MYO1G – Unconventional myosin-Ig in Gallus gallus

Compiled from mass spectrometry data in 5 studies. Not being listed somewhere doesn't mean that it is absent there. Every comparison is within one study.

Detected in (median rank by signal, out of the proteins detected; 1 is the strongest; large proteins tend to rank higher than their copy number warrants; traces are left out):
- bursa of Fabricius (Gallus gallus with Reticuloendotheliosis virus)  #680 of 5600 (1 study)
- DT40 cells  #720 of 5100 (2 studies, 650 to 790)

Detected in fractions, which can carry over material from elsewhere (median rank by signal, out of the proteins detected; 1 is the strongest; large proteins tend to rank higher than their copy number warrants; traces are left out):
- cultured cells, chromosome scaffold  #89 of 300 (1 study)
- DT40 cells, chromatin  #1200 of 4200 (1 study)

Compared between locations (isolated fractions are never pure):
- Gallus gallus embryo cells; migrasomes (trypsin) vs cell body: 1.7-fold higher (n=2)